## NDUFS5, NADH dehydrogenase (ubiquinone) Fe-S protein 5, 15kDa (NADH-coenzyme Q reductase) in Equus caballus

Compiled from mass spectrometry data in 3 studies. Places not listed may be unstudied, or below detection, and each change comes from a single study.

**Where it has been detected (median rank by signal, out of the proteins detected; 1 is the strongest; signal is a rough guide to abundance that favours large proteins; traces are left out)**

right ventricle [no. 360 of 4600 (1 study)]
left ventricle [no. 410 of 3600 (2 studies, 280 to 540)]
right atrium [no. 550 of 3900 (2 studies, 410 to 690)]
left atrium [no. 490 of 3100 (3 studies, 290 to 690)]